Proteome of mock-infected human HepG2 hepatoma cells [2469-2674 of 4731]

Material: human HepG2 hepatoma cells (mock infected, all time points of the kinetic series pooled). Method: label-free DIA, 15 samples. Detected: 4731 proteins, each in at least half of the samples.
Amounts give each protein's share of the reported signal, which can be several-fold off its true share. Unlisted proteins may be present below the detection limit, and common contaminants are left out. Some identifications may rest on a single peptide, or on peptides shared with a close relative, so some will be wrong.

Gene	Name	Abundance (ppm)	Found in
MRGBP	MRG/MORF4L-binding protein	50	15/15
SCAF4	SR-related and CTD-associated factor 4	50	15/15
PIGK	GPI-anchor transamidase	50	15/15
ANKFY1	Rabankyrin-5	49	15/15
SUGT1	Protein SGT1 homolog	49	15/15
WDR11	WD repeat-containing protein 11	49	15/15
SLCO4C1	Solute carrier organic anion transporter family member 4C1	49	15/15
TRIAP1	TP53-regulated inhibitor of apoptosis 1	49	15/15
RBM42	RNA-binding protein 42	49	15/15
YRDC	Threonylcarbamoyl-AMP synthase	49	15/15
RSL24D1	Probable ribosome biogenesis protein RLP24	49	13/15
IPO9	Importin-9	49	15/15
BAZ1B	Tyrosine-protein kinase BAZ1B	49	15/15
PPL	Periplakin	49	15/15
BMS1	Ribosome biogenesis protein BMS1 homolog	49	15/15
ALDH16A1	Aldehyde dehydrogenase family 16 member A1	49	15/15
MRPL27	Large ribosomal subunit protein bL27m	49	15/15
ISY1	Pre-mRNA-splicing factor ISY1 homolog	49	15/15
TRMT61B	tRNA (adenine(58)-N(1))-methyltransferase, mitochondrial	49	14/15
MPP6		49	15/15
EIF3C	Eukaryotic translation initiation factor 3 subunit C	49	15/15
HOGA1	4-hydroxy-2-oxoglutarate aldolase, mitochondrial	49	15/15
C2CD2L	Phospholipid transfer protein C2CD2L	49	15/15
THOC7	THO complex subunit 7	49	15/15
MARF1	Meiosis regulator and mRNA stability factor 1	49	12/15
CBX8	Chromobox protein homolog 8	49	15/15
KIAA2013	Uncharacterized protein KIAA2013	49	15/15
USP11	Ubiquitin carboxyl-terminal hydrolase 11	48	15/15
GCC1	GRIP and coiled-coil domain-containing protein 1	48	15/15
CSRP1	Cysteine and glycine-rich protein 1	48	15/15
RAB3GAP1	Rab3 GTPase-activating protein catalytic subunit	48	15/15
ELOVL5	Very long chain fatty acid elongase 5	48	15/15
PRMT5	Protein arginine N-methyltransferase 5	48	15/15
LETMD1	LETM1 domain-containing protein 1	48	15/15
OCLN	Occludin	48	15/15
DGUOK	Deoxyguanosine kinase, mitochondrial	48	15/15
ABCE1	ATP-binding cassette sub-family E member 1	48	15/15
SLC12A9	Solute carrier family 12 member 9	48	15/15
NGRN	Neugrin	48	15/15
DCUN1D3	DCN1-like protein 3	48	15/15
TK2	Thymidine kinase 2, mitochondrial	48	14/15
ARHGDIB	Rho GDP-dissociation inhibitor 2	48	12/15
NDUFA11	NADH dehydrogenase [ubiquinone] 1 alpha subcomplex subunit 11	48	15/15
MCM3AP	Germinal-center associated nuclear protein	48	15/15
IRGQ	Immunity-related GTPase family Q protein	48	12/15
STUB1	E3 ubiquitin-protein ligase CHIP	48	14/15
VASN	Vasorin	48	15/15
LGALS8	Galectin-8	48	15/15
TFPI	Tissue factor pathway inhibitor	48	15/15
PAFAH1B1	Platelet-activating factor acetylhydrolase IB subunit beta	47	15/15
STX3	Syntaxin-3	47	15/15
ATP1A3	Sodium/potassium-transporting ATPase subunit alpha-3	47	10/15
MTX3	Metaxin-3	47	15/15
RPL37A	Large ribosomal subunit protein eL43	47	15/15
ELAC2	Zinc phosphodiesterase ELAC protein 2	47	15/15
LYPLA1	Acyl-protein thioesterase 1	47	15/15
PNP	Purine nucleoside phosphorylase	47	15/15
SP100	Nuclear autoantigen Sp-100	47	15/15
HNRNPH2	Heterogeneous nuclear ribonucleoprotein H2	47	14/15
SEC24D	Protein transport protein Sec24D	47	13/15
CCDC127	Coiled-coil domain-containing protein 127	47	14/15
DNM2	Dynamin-2	47	15/15
FHIT	Bis(5'-adenosyl)-triphosphatase	47	15/15
RAP2B	Ras-related protein Rap-2b	47	15/15
SMCHD1	Structural maintenance of chromosomes flexible hinge domain-containing protein 1	47	15/15
THNSL1	Threonine synthase-like 1	47	15/15
RPL7L1	Ribosomal protein uL30-like	47	15/15
PRNP		47	15/15
SNRPB2	U2 small nuclear ribonucleoprotein B''	47	15/15
EOGT	EGF domain-specific O-linked N-acetylglucosamine transferase	47	15/15
ATP6V1G1	V-type proton ATPase subunit G 1	47	15/15
WDR55	WD repeat-containing protein 55	47	15/15
LSR	Lipolysis-stimulated lipoprotein receptor	47	15/15
GGT7	Glutathione hydrolase 7	47	15/15
RRAGA	Ras-related GTP-binding protein A	47	15/15
GK	Glycerol kinase	47	15/15
AP1M1	AP-1 complex subunit mu-1	47	15/15
ZMYND8	MYND-type zinc finger-containing chromatin reader ZMYND8	46	15/15
TAPBPL	Tapasin-related protein	46	15/15
PTPA	Serine/threonine-protein phosphatase 2A activator	46	15/15
BPHL	Serine hydrolase BPHL	46	15/15
KCTD2	BTB/POZ domain-containing protein KCTD2	46	15/15
YLPM1	YLP motif-containing protein 1	46	15/15
PYGL	Glycogen phosphorylase, liver form	46	15/15
OXSR1	Serine/threonine-protein kinase OSR1	46	15/15
CDC40	Pre-mRNA-processing factor 17	46	15/15
ARSD	Arylsulfatase D	46	13/15
DDX42	ATP-dependent RNA helicase DDX42	46	15/15
CKAP5	Cytoskeleton-associated protein 5	46	15/15
KDM1A	Lysine-specific histone demethylase 1A	46	15/15
NUDT9	ADP-ribose pyrophosphatase, mitochondrial	46	15/15
UMPS	Uridine 5'-monophosphate synthase	46	15/15
CCNYL1	Cyclin-Y-like protein 1	46	15/15
DEK	Protein DEK	46	15/15
RIOX1	Ribosomal oxygenase 1	46	15/15
TMEM245	Transmembrane protein 245	46	15/15
SLC26A6	Solute carrier family 26 member 6	46	15/15
NT5DC2	5'-nucleotidase domain-containing protein 2	46	11/15
CCNY	Cyclin-Y	46	15/15
CIAO2B	Cytosolic iron-sulfur assembly component 2B	46	14/15
SETDB1	Histone-lysine N-methyltransferase SETDB1	46	14/15
ARID3A	AT-rich interactive domain-containing protein 3A	46	15/15
HSPA13	Heat shock 70 kDa protein 13	46	15/15
ACO1	Cytoplasmic aconitate hydratase	46	15/15
CYFIP1	Cytoplasmic FMR1-interacting protein 1	46	15/15
VEZT	Vezatin	46	15/15
UBR4	E3 ubiquitin-protein ligase UBR4	46	15/15
CSMD1	CUB and sushi domain-containing protein 1	46	14/15
EDEM2	ER degradation-enhancing alpha-mannosidase-like protein 2	46	15/15
MT-CYB	Cytochrome b	46	15/15
ENOPH1	Enolase-phosphatase E1	46	14/15
ALDH1A3	Retinaldehyde dehydrogenase 3	46	8/15
DDAH1	N(G),N(G)-dimethylarginine dimethylaminohydrolase 1	46	15/15
CYBC1	Cytochrome b-245 chaperone 1	45	13/15
OBI1	ORC ubiquitin ligase 1	45	15/15
PNPLA8	Calcium-independent phospholipase A2-gamma	45	15/15
OTC	Ornithine transcarbamylase, mitochondrial	45	15/15
IFT20	Intraflagellar transport protein 20 homolog	45	15/15
BST2	Bone marrow stromal antigen 2	45	15/15
GIGYF2	GRB10-interacting GYF protein 2	45	15/15
EXOC4	Exocyst complex component 4	45	15/15
GRAMD2B	GRAM domain-containing protein 2B	45	15/15
PLEKHA6	Pleckstrin homology domain-containing family A member 6	45	15/15
RTN3	Reticulon-3	45	15/15
CUL3	Cullin-3	45	15/15
TRRAP	Transformation/transcription domain-associated protein	45	15/15
ITPRID2	Protein ITPRID2	45	15/15
DNPEP	Aspartyl aminopeptidase	45	15/15
CLGN	Calmegin	45	15/15
EDC4	Enhancer of mRNA-decapping protein 4	45	15/15
FKBP5	Peptidyl-prolyl cis-trans isomerase FKBP5	45	12/15
VAMP7	Vesicle-associated membrane protein 7	45	13/15
HEPACAM	Hepatic and glial cell adhesion molecule	45	15/15
DNAJB12	DnaJ homolog subfamily B member 12	44	15/15
XPC	DNA repair protein complementing XP-C cells	44	15/15
PFDN2	Prefoldin subunit 2	44	15/15
ACTL6A	Actin-like protein 6A	44	15/15
GOPC	Golgi-associated PDZ and coiled-coil motif-containing protein	44	14/15
RBM34	RNA-binding protein 34	44	15/15
EXOSC4	Exosome complex component RRP41	44	15/15
OGDHL	2-oxoglutarate dehydrogenase-like, mitochondrial	44	13/15
STX4	Syntaxin-4	44	15/15
CAPN5	Calpain-5	44	15/15
ADI1	Acireductone dioxygenase	44	15/15
BORCS6	BLOC-1-related complex subunit 6	44	15/15
SNX2	Sorting nexin-2	44	12/15
ARMT1	Damage-control phosphatase ARMT1	44	15/15
CHD4	Chromodomain-helicase-DNA-binding protein 4	44	15/15
HAX1	HCLS1-associated protein X-1	44	15/15
TSG101	Tumor susceptibility gene 101 protein	44	11/15
DIS3	Exosome complex exonuclease RRP44	44	15/15
PRPSAP1	Phosphoribosyl pyrophosphate synthase-associated protein 1	44	15/15
CHID1	Chitinase domain-containing protein 1	44	15/15
VPS25	Vacuolar protein-sorting-associated protein 25	44	12/15
MCUR1	Mitochondrial calcium uniporter regulator 1	44	15/15
EMC4	ER membrane protein complex subunit 4	44	15/15
GJB1	Gap junction beta-1 protein	44	14/15
TMEM128	Transmembrane protein 128	44	15/15
ESF1	ESF1 homolog	43	15/15
GTF3C4	General transcription factor 3C polypeptide 4	43	15/15
HCFC1	Host cell factor 1	43	15/15
EPB41L1	Band 4.1-like protein 1	43	15/15
DLGAP4	Disks large-associated protein 4	43	14/15
TXLNA	Alpha-taxilin	43	15/15
NPLOC4	Nuclear protein localization protein 4 homolog	43	15/15
QTRT2	Queuine tRNA-ribosyltransferase accessory subunit 2	43	15/15
IDE	Insulin-degrading enzyme	43	15/15
RANBP1	Ran-specific GTPase-activating protein	43	11/15
RBMXL1	RNA binding motif protein, X-linked-like-1	43	15/15
MARCKSL1	MARCKS-related protein	43	15/15
NIPBL	Nipped-B-like protein	43	15/15
ATPAF1	ATP synthase mitochondrial F1 complex assembly factor 1	43	15/15
POLR1B	DNA-directed RNA polymerase I subunit RPA2	43	15/15
SPNS1	Protein spinster homolog 1	43	15/15
ZNF800	Zinc finger protein 800	43	15/15
PI4K2A	Phosphatidylinositol 4-kinase type 2-alpha	43	15/15
AAAS	Aladin	43	15/15
EXOC8	Exocyst complex component 8	43	11/15
PFKP	ATP-dependent 6-phosphofructokinase, platelet type	43	15/15
ZPR1	Zinc finger protein ZPR1	43	14/15
URB2	Unhealthy ribosome biogenesis protein 2 homolog	43	15/15
CCT6B	T-complex protein 1 subunit zeta-2	43	11/15
MRPS30	Large ribosomal subunit protein mL65	43	15/15
PTBP3	Polypyrimidine tract-binding protein 3	43	15/15
FTO	Alpha-ketoglutarate-dependent dioxygenase FTO	43	15/15
DYNLRB1	Dynein light chain roadblock-type 1	43	14/15
EXOG	Nuclease EXOG, mitochondrial	43	15/15
TDRKH	Tudor and KH domain-containing protein	43	15/15
PPIL4	Peptidyl-prolyl cis-trans isomerase-like 4	43	11/15
RPL34	Large ribosomal subunit protein eL34	43	15/15
STARD10	START domain-containing protein 10	43	11/15
TNFRSF10B	Tumor necrosis factor receptor superfamily member 10B	43	15/15
AMN	Protein amnionless	43	14/15
CSDE1	Cold shock domain-containing protein E1	43	12/15
PYURF	Protein preY, mitochondrial	43	15/15
TRMT1L	tRNA (guanine(27)-N(2))-dimethyltransferase	43	15/15
SMNDC1	Survival of motor neuron-related-splicing factor 30	43	15/15
SCAP	Sterol regulatory element-binding protein cleavage-activating protein	43	15/15
TNPO3	Transportin-3	43	15/15
ZFPL1	Zinc finger protein-like 1	43	15/15
CYBA	Cytochrome b-245 light chain	42	15/15
SLC33A1	Acetyl-coenzyme A transporter 1	42	15/15
BCAS2	Pre-mRNA-splicing factor SPF27	42	15/15
MAT2B	Methionine adenosyltransferase 2 subunit beta	42	15/15
VTI1B	Vesicle transport through interaction with t-SNAREs homolog 1B	42	14/15
SLC25A40	Mitochondrial glutathione transporter SLC25A40	42	15/15